Proteins co-purifying with FLAG-tagged OCIAD2 from human HEK293 cells

OCIAD2 is a small protein of the mitochondrial inner membrane that has been linked to assembly of respiratory complex III, the cytochrome bc1 complex. FLAG-tagged OCIAD2 was expressed in HEK293 cells and pulled down with anti-FLAG beads, and the eluate was compared with an equivalent pull-down from control cells lacking the tagged bait. Differential SILAC isotope labelling of the two cultures allows each protein's enrichment with the bait to be measured within a single run.

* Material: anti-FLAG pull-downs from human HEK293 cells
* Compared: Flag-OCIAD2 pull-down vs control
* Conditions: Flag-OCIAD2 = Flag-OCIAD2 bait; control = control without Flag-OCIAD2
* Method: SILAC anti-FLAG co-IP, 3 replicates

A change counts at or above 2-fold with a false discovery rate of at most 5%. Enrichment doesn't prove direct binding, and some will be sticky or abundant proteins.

Of 237 proteins compared, 37 were enriched.

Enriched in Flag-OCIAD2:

| symbol | protein name | fold change | replicates agreeing | q |
| --- | --- | --- | --- | --- |
| OCIAD2 | OCIA domain-containing protein 2 | 71-fold | 3/3 | 0.0006 |
| SLC25A1 | Tricarboxylate transport protein, mitochondrial | 31-fold | 2/2 | 0.002 |
| SLC25A11 | Mitochondrial 2-oxoglutarate/malate carrier protein | 23-fold | 3/3 | 0.0008 |
| SLC25A3 | Solute carrier family 25 member 3 | 20-fold | 3/3 | 0.0006 |
| SFXN1 | Sideroflexin-1 | 19-fold | 3/3 | 0.0008 |
| NDUFV2 | NADH dehydrogenase [ubiquinone] flavoprotein 2, mitochondrial | 18-fold | 2/2 | 0.002 |
| SLC25A6/SLC25A4 | ADP/ATP translocase 3 | 18-fold | 3/3 | 0.0006 |
| AIFM1 | Apoptosis-inducing factor 1, mitochondrial | 13-fold | 3/3 | 0.0006 |
| TIMM50 | Mitochondrial import inner membrane translocase subunit TIM50 | 13-fold | 3/3 | 0.002 |
| UQCRC2 | Cytochrome b-c1 complex subunit 2, mitochondrial | 12-fold | 3/3 | 0.0006 |
| NDUFA8 | NADH dehydrogenase [ubiquinone] 1 alpha subcomplex subunit 8 | 10-fold | 3/3 | 0.0006 |
| NDUFS1 | NADH-ubiquinone oxidoreductase 75 kDa subunit, mitochondrial | 10-fold | 3/3 | 0.0006 |
| NDUFS6 | NADH dehydrogenase [ubiquinone] iron-sulfur protein 6, mitochondrial | 9.7-fold | 3/3 | 0.002 |
| NDUFA9 | NADH dehydrogenase [ubiquinone] 1 alpha subcomplex subunit 9, mitochondrial | 9.4-fold | 2/2 | 0.007 |
| NDUFA5 | NADH dehydrogenase [ubiquinone] 1 alpha subcomplex subunit 5 | 8.9-fold | 3/3 | 0.0006 |
| UQCRFS1/UQCRFS1P1 | Cytochrome b-c1 complex subunit Rieske, mitochondrial | 8.8-fold | 2/2 | 0.002 |
| SLC25A13 | Electrogenic aspartate/glutamate antiporter SLC25A13, mitochondrial | 8.7-fold | 2/2 | 0.009 |
| STOML2 | Stomatin-like protein 2, mitochondrial | 8.6-fold | 3/3 | 0.0006 |
| NDUFV1 | NADH dehydrogenase [ubiquinone] flavoprotein 1, mitochondrial | 8.4-fold | 2/2 | 0.02 |
| CYC1 | Cytochrome c1, heme protein, mitochondrial | 7.6-fold | 2/2 | 0.004 |
| UQCRC1 | Cytochrome b-c1 complex subunit 1, mitochondrial | 7.1-fold | 3/3 | 0.02 |
| AGK | Acylglycerol kinase, mitochondrial | 6.9-fold | 2/2 | 0.01 |
| CHCHD3 | MICOS complex subunit MIC19 | 6.8-fold | 3/3 | 0.0006 |
| IMMT | MICOS complex subunit MIC60 | 6.8-fold | 3/3 | 0.0006 |
| COX5B | Cytochrome c oxidase subunit 5B, mitochondrial | 5.7-fold | 2/2 | 0.04 |
| SCO2 | Protein SCO2 homolog, mitochondrial | 5.5-fold | 3/3 | 0.0008 |
| NDUFS3 | NADH dehydrogenase [ubiquinone] iron-sulfur protein 3, mitochondrial | 5.2-fold | 2/2 | 0.009 |
| PHB1 | Prohibitin 1 | 4.2-fold | 3/3 | 0.004 |
| TIMM9 | Mitochondrial import inner membrane translocase subunit Tim9 | 4.2-fold | 2/2 | 0.002 |
| PHB2 | Prohibitin-2 | 4.1-fold | 3/3 | 0.004 |
| ATP5F1A | ATP synthase F(1) complex subunit alpha, mitochondrial | 3.4-fold | 3/3 | 0.0007 |
| ATP5F1B | ATP synthase F(1) complex subunit beta, mitochondrial | 3.1-fold | 3/3 | 0.0008 |
| ATP5PB | ATP synthase peripheral stalk subunit b, mitochondrial | 2.5-fold | 2/2 | 0.004 |
| TOMM22 | Mitochondrial import receptor subunit TOM22 homolog | 2.4-fold | 2/2 | 0.004 |
| PGAM5 | Serine/threonine-protein phosphatase PGAM5, mitochondrial | 2.2-fold | 3/3 | 0.002 |
| ATAD3A/ATAD3B | ATPase family AAA domain-containing protein 3A | 2.1-fold | 3/3 | 0.001 |
| VDAC2 | Non-selective voltage-gated ion channel VDAC2 | 2.1-fold | 3/3 | 0.002 |

Proteins co-purifying with OCIAD2 are mostly inner-membrane proteins, including several SLC25 carriers (citrate, oxoglutarate/malate, phosphate and ADP/ATP carriers), many complex I subunits, and the complex III components UQCRC1, UQCRC2, the Rieske protein and cytochrome c1. MICOS subunits MIC60 and MIC19 and prohibitin 1 are also enriched. Because the bait is a tagged membrane protein, some co-purifying abundant inner-membrane proteins may reflect shared membrane environment rather than direct binding.